# Cricetulus griseus I79_009386 – Filamin-B

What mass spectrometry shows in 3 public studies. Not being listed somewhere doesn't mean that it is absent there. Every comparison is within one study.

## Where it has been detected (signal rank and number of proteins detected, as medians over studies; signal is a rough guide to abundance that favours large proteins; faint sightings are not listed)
  CHO cells  rank 160 of 1100 (1 study)
  V79 cells  rank 760 of 2200 (1 study)

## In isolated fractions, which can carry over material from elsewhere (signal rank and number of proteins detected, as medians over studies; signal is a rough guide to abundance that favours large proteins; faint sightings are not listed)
  CHO cells, subcellular fractions pooled  rank 110 of 4600 (1 study)